Actin-related protein 3 (Actr3), Rattus norvegicus

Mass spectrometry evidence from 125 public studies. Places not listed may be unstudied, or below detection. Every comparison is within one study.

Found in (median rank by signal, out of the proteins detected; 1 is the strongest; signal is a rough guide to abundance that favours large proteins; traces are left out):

* thymus	no. 63 of 3800 (1 study)
* NR8383 cells	no. 140 of 3700 (2 studies, 88 to 190)
* NR8383 macrophages	no. 100 of 1300 (1 study)
* spleen	no. 160 of 2600 (1 study)
* cortical neurons	no. 190 of 3300 (2 studies, 170 to 200)
* oligodendrocyte precursor cells	no. 200 of 3400 (1 study)
* hippocampus	no. 230 of 4000 (11 studies, middle half 190 to 320)
* glomerulus	no. 300 of 6200 (1 study)
* ovary	no. 200 of 2400 (1 study)
* medial amygdala	no. 280 of 4500 (1 study)
* INS-1E cells	no. 330 of 6300 (2 studies, 270 to 390)
* astrocytes	no. 200 of 2200 (2 studies, 150 to 250)
* colon	no. 190 of 1800 (1 study)
* neurointermediate lobe of pituitary	no. 380 of 7400 (2 studies, 310 to 460)
* frontal cortex	no. 350 of 5800 (2 studies, 210 to 480)
* C6 cells	no. 160 of 1100 (2 studies, 110 to 200)
* lateral septum	no. 300 of 3800 (1 study)
* neocortex	no. 280 of 3300 (1 study)
* lung	no. 360 of 5100 (3 studies, 270 to 450)
* R28 cells	no. 370 of 4200 (1 study)
* nucleus accumbens	no. 460 of 5900 (2 studies, 390 to 520)
* biotube graft	no. 240 of 1600 (1 study)
* RCS cells	no. 360 of 3400 (1 study)
* submandibular gland	no. 440 of 4700 (1 study)
* PC12 cells	no. 380 of 3600 (3 studies, 240 to 440)
* brain	no. 380 of 3200 (9 studies, middle half 300 to 440)
* medial prefrontal cortex	no. 450 of 4500 (1 study)
* primitive heart tube	no. 570 of 7100 (1 study)
* visual cortex	no. 300 of 1900 (1 study)
* cardiomyocytes	no. 420 of 3500 (4 studies, 300 to 670)
* heart primordium	no. 610 of 7200 (1 study)
* INS-1 cells	no. 520 of 5000 (1 study)
* kidney tubules	no. 580 of 5900 (1 study)
* bone marrow mesenchymal stromal cells	no. 650 of 7300 (1 study)
* cardiac fibroblasts	no. 400 of 2800 (1 study)
* cerebellum molecular layer	no. 560 of 5100 (1 study)
* trigeminal ganglion	no. 560 of 4800 (1 study)
* skin	no. 230 of 780 (1 study)
* cerebral cortex	no. 520 of 3900 (1 study)
* heart ventricle	no. 390 of 2100 (1 study)
* cultured neuronal cells	no. 680 of 6300 (1 study)
* prostate	no. 540 of 3900 (1 study)
* periodontal ligament	no. 220 of 600 (1 study)
* cerebrospinal fluid	no. 280 of 990 (1 study)
* cochlea	no. 410 of 2000 (1 study)
* INS-1 832/13 cells	no. 530 of 3200 (1 study)
* cerebellar white matter	no. 670 of 4900 (1 study)
* kidney	no. 600 of 4000 (6 studies, 420 to 730)
* spinal cord	no. 720 of 5500 (4 studies, 530 to 890)
* liver	no. 560 of 3300 (13 studies, middle half 500 to 710)
* cardiomyocyte-neuron co-culture	no. 500 of 2500 (1 study)
* right atrium	no. 800 of 5700 (1 study)
* left atrium	no. 800 of 5600 (1 study)
* left ventricle	no. 840 of 5400 (1 study)
* heart left ventricle	no. 670 of 3300 (4 studies, 560 to 900)
* right ventricle	no. 680 of 3200 (2 studies, 590 to 770)
* blood	no. 460 of 1400 (1 study)
* atrial cardiomyocytes	no. 840 of 4400 (1 study)
* bronchoalveolar lavage fluid	no. 440 of 1100 (1 study)
* heart	no. 740 of 3100 (12 studies, middle half 650 to 950)
* retina	no. 380 of 690 (1 study)
* testis	no. 880 of 3000 (4 studies, 650 to 1100)
* skeletal muscle	no. 880 of 2600 (2 studies, 800 to 960)
* spinal dorsal horn	no. 720 of 1700 (1 study)
* Sertoli cells	no. 1200 of 4400 (1 study)
* liver microtissues	no. 520 of 880 (1 study)
* primary hepatocytes	no. 830 of 2200 (1 study)
* urine	no. 840 of 1900 (1 study)
* muscle	no. 740 of 1400 (1 study)
* spermatocytes	no. 1400 of 4300 (1 study)
* spermatids	no. 1500 of 4200 (1 study)
* plantaris muscle	no. 760 of 1100 (1 study)

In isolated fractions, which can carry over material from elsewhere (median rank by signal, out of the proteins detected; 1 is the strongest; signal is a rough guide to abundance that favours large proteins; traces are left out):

* INS-1E cells, cytoplasm	no. 130 of 6800 (1 study)
* cultured neurons, membranes	no. 86 of 2300 (1 study)
* cultured neuronal cells, culture medium	no. 130 of 2900 (1 study)
* hippocampus, synaptoneurosomes	no. 180 of 3800 (1 study)
* frontal cortex, synaptosomes	no. 280 of 6700 (1 study)
* INS-1E cells, nucleus	no. 360 of 9300 (1 study)
* L6 myoblasts, membranes	no. 360 of 6200 (1 study)
* NR8383 macrophages, culture medium	no. 110 of 540 (1 study)
* brain, synaptic vesicles	no. 240 of 2300 (2 studies, 230 to 240)
* prefrontal cortex, cytosol	no. 170 of 1200 (2 studies)
* NR8383 cells, culture medium	no. 110 of 450 (1 study)
* C6 cells, culture medium	no. 140 of 630 (1 study)
* neonatal ventricular myocytes, culture medium	no. 140 of 620 (1 study)
* hippocampus, synaptosomes	no. 270 of 2100 (1 study)
* PC12 cells, culture medium	no. 240 of 1600 (2 studies, 230 to 260)
* prefrontal cortex, non-synaptic mitochondria	no. 200 of 960 (1 study)
* prefrontal cortex, synaptosomes	no. 270 of 1800 (1 study)
* striatum, membranes	no. 350 of 2400 (1 study)
* outer renal cortex, depleted of abundant proteins	no. 280 of 1500 (1 study)
* juxtamedullary renal cortex, depleted of abundant proteins	no. 290 of 1500 (1 study)
* prefrontal cortex, synaptosol	no. 250 of 850 (1 study)
* right ventricle, mitochondria	no. 720 of 2500 (1 study)
* liver, microsomes	no. 1300 of 5400 (1 study)
* INS-1E cells, membranes	no. 2400 of 9300 (1 study)

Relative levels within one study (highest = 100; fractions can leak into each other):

* spleen 100, lung 49, brain 47, kidney 38, down to skeletal muscle 11
* lung 100, kidney 95, skeletal muscle 51, testis 36
* brain 100, kidney 77, liver 55, testis 47
* fractions of INS-1E cells: cytoplasm 100, nucleus 51, whole 26, membranes 3

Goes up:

* myocardial infarction vs sham operation, 15 days after operation — heart tissue of rats — 1.5-fold (n=3)

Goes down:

* supravalvar aortic stenosis vs sham control, both sedentary — left ventricle myocardium of adult Wistar rats — 1.9-fold (n=10)
* ATG5 knockout vs wild type — rat PC12 cells (total cell lysate) — 1.7-fold (n=3)

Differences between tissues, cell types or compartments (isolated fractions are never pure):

* brain vs liver — Rattus norvegicus — 1.8-fold higher (n=3)
* defect callus with scaffold vs contralateral bone, diabetic rats, 21 days — femoral bone tissue of rats — 1.3-fold lower (n=4)
* cytoplasm vs total lysate — Rattus norvegicus INS-1E cells — 2.8-fold higher (n=3)
* membrane fraction vs total lysate — Rattus norvegicus INS-1E cells — 12-fold lower (n=3)
* nucleus vs total lysate — Rattus norvegicus INS-1E cells — 1.8-fold higher (n=3)
* tubules vs glomeruli, after ex vivo perifusion — Rattus norvegicus — 1.8-fold lower (n=3)
* skeletal muscle vs liver, both fresh frozen — Rattus norvegicus — 2.7-fold lower (n=4)
* leg muscle vs kidney — Rattus norvegicus — 1.7-fold lower (n=4)
* testis vs liver, both fresh frozen — Rattus norvegicus — 1.8-fold lower (n=4)
* testis vs kidney — Rattus norvegicus — 2.5-fold lower (n=4)